# Compounds identified in tomato paste by LC-MS/MS

Commercial tomato paste, a concentrated and heat-processed product of Solanum lycopersicum fruit, was extracted and analysed by liquid chromatography–tandem mass spectrometry within a global food survey. Compound names come from matching fragment spectra to reference libraries, so only a small fraction of the paste's constituents are covered.

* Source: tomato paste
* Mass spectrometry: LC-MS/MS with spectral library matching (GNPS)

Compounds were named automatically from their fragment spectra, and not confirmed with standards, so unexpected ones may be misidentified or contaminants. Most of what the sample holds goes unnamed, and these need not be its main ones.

* 1-beta-D-Glucopyranosyl-tryptophan
* Feruloyltyramine
* N6-Threonylcarbamoyladenosine
* Phenylalanine
* Tetrahydroharman-3-carboxylic acid
* Tomatidine
* Tryptophan
* Tyrosine

Tomatidine is the steroidal alkaloid aglycone of tomatine, characteristic of tomato, and feruloyltyramine is a phenolic amide known from Solanaceae. Tetrahydroharman-3-carboxylic acid is a beta-carboline that forms from tryptophan during processing and storage of fruit products, and glucosylated tryptophan is also reported in tomato products.